**GRXS10 (Monothiol glutaredoxin-S10), Oryza sativa**

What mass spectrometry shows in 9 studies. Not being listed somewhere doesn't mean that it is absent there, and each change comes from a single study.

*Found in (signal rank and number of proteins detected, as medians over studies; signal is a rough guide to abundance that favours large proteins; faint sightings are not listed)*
• seedling | #1300 of 4200 (1 study)
• leaf (Oryza sativa with Magnaporthe oryzae) | #1200 of 2300 (1 study)
• seed | #2000 of 6000 (1 study)
• leaf | #2200 of 4500 (6 studies, 420 to 4900)
• shoot | #2900 of 4300 (1 study)
• shoot (Oryza sativa with Rhizoctonia solani) | #2900 of 4300 (1 study)

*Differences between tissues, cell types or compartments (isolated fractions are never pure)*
• Oryza sativa | seed vs leaf | 9-fold higher (n=3)